# Sus scrofa Uncharacterized protein (RAB35) [A0A287BFE6]

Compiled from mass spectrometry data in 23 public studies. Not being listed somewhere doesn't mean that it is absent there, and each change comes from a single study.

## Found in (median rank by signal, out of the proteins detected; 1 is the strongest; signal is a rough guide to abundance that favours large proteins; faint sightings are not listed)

duodenum: no. 300 of 3500 (1 study)
stomach fundus: no. 270 of 2400 (1 study)
stomach pylorus: no. 300 of 3000 (1 study)
ileum: no. 350 of 3300 (1 study)
skeletal muscle: no. 430 of 3000 (1 study)
distal colon: no. 470 of 3200 (1 study)
pituitary gland: no. 910 of 6400 (1 study)
lung: no. 780 of 4600 (1 study)
cecum: no. 730 of 3500 (1 study)
proximal colon: no. 800 of 3500 (1 study)
jejunum: no. 860 of 3500 (1 study)
anterior pituitary cells: no. 1500 of 6400 (1 study)
granulosa cells: no. 1200 of 4300 (1 study)
caudate nucleus: no. 1400 of 5100 (1 study)
lung: no. 1900 of 6100 (1 study)
pancreatic ductal organoids: no. 2400 of 8300 (1 study)
artery: no. 1200 of 2100 (1 study)
cerebral cortex: no. 2000 of 4600 (1 study)
pancreas: no. 2600 of 6500 (2 studies, 2100 to 3000)
peripheral blood mononuclear cells: no. 1700 of 2800 (1 study)
kidney: no. 1900 of 3300 (1 study)
endometrium: no. 2600 of 5100 (1 study)
left atrium: no. 2600 of 5200 (1 study)
right atrium: no. 2700 of 5200 (1 study)
right ventricle: no. 2900 of 5000 (1 study)
left ventricle: no. 3000 of 5000 (1 study)
liver: no. 3300 of 5600 (1 study)

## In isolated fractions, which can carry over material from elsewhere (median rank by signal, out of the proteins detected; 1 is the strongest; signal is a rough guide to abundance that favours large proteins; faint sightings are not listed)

gastric parietal cells, tubulovesicles: no. 190 of 2400 (1 study)
gastric parietal cells, stimulation-associated vesicles: no. 390 of 2400 (1 study)
seminal plasma, extracellular vesicles: no. 390 of 1700 (3 studies, 120 to 470)
kidney, cytosol: no. 380 of 1600 (1 study)

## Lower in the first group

longissimus dorsi muscle of large-body Lijiang pigs; 6 months vs 0 months old, large-body Lijiang pigs: 1.9x (n=3)